Title: Ppil3 (Peptidyl-prolyl cis-trans isomerase-like 3), Rattus norvegicus [Q812D3]

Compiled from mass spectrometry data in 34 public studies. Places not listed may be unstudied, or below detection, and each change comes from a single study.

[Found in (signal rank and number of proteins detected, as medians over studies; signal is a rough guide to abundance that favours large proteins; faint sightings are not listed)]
PC12 cells	no. 1100 of 3600 (3 studies, 1100 to 2400)
skeletal muscle	no. 1200 of 3400 (1 study)
cardiac fibroblasts	no. 1300 of 2800 (1 study)
spermatids	no. 1700 of 4200 (1 study)
spermatocytes	no. 1800 of 4300 (1 study)
heart primordium	no. 2300 of 7200 (1 study)
cultured neuronal cells	no. 2200 of 6300 (1 study)
testis	no. 1900 of 4200 (2 studies, 1700 to 2000)
primitive heart tube	no. 2600 of 7100 (1 study)
cardiomyocytes	no. 2100 of 4000 (3 studies, 2000 to 2500)
spinal cord	no. 2700 of 6200 (3 studies, 840 to 3000)
oligodendrocyte precursor cells	no. 2100 of 3400 (1 study)
Sertoli cells	no. 2400 of 4400 (1 study)
neurointermediate lobe of pituitary	no. 3100 of 7400 (2 studies, 2500 to 3800)
thymus	no. 2300 of 3800 (1 study)
left atrium	no. 2900 of 5600 (1 study)
right ventricle	no. 2800 of 5300 (1 study)
NR8383 cells	no. 3000 of 6000 (1 study)
right atrium	no. 3000 of 5700 (1 study)
prostate	no. 2500 of 3900 (1 study)
left ventricle	no. 3000 of 5400 (1 study)
lung	no. 3700 of 7600 (2 studies, 2800 to 4500)
kidney tubules	no. 3300 of 5900 (1 study)
atrial cardiomyocytes	no. 2800 of 4400 (1 study)
trigeminal ganglion	no. 3000 of 4800 (1 study)
submandibular gland	no. 2900 of 4700 (1 study)
bone marrow mesenchymal stromal cells	no. 3800 of 7300 (1 study)
cortical neurons	no. 3200 of 4700 (1 study)
kidney	no. 4100 of 7600 (2 studies, 4100 to 4200)
heart	no. 3900 of 6500 (2 studies, 3400 to 4400)
INS-1E cells	no. 5200 of 10000 (1 study)

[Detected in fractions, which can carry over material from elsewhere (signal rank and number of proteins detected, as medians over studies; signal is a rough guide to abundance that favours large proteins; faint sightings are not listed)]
INS-1E cells, nucleus	no. 2400 of 9300 (1 study)

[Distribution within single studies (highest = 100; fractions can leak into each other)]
skeletal muscle 100, testis 55, lung 31, kidney 18
fractions of INS-1E cells: nucleus 100, whole 24, membranes 20, cytoplasm 18

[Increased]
3 days of differentiation vs undifferentiated myoblasts [membrane-enriched fraction of rat L6 myoblast cell line differentiated into myotubes]: 1.6-fold (n=3)
7-day myotubes vs undifferentiated myoblasts [membrane-enriched fraction of rat L6 myoblast cell line differentiated into myotubes]: 1.7-fold (n=3)
Torin1 vs untreated, wild type [rat RCS chondrosarcoma cells]: 1.6-fold (n=4)

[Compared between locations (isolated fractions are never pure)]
cardiac fibroblasts vs cardiomyocytes [Rattus norvegicus]: 2.1-fold higher (n=3)
cytoplasm vs total lysate [Rattus norvegicus INS-1E cells]: 1.7-fold lower (n=3)
nucleus vs total lysate [Rattus norvegicus INS-1E cells]: 3.8-fold higher (n=3)
leg muscle vs kidney [Rattus norvegicus]: 5.2-fold higher (n=4)
testis vs kidney [Rattus norvegicus]: 3-fold higher (n=4)